# Protein AATF (AATF) in Gallus gallus [Q5ZIM6]

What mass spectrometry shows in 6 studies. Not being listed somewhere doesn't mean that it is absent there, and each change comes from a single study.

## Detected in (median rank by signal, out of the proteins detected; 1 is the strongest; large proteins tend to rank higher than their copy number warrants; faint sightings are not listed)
- DT40 cells | rank 1600 of 5100 (2 studies, 1500 to 1800)
- bursa of Fabricius (Gallus gallus with Reticuloendotheliosis virus) | rank 1900 of 5600 (1 study)
- midbrain | rank 2500 of 5800 (1 study)

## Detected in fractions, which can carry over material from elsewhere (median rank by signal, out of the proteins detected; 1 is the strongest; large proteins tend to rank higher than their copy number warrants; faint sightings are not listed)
- cultured cells, chromosome scaffold | rank 61 of 300 (1 study)
- DT40 cells, chromatin | rank 800 of 4200 (1 study)

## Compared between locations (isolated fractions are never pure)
- Gallus gallus embryo cells | migrasomes (collagen) vs cell body | 2.4× lower (n=3)
- Gallus gallus embryo cells | migrasomes (trypsin) vs cell body | 2.2× lower (n=2)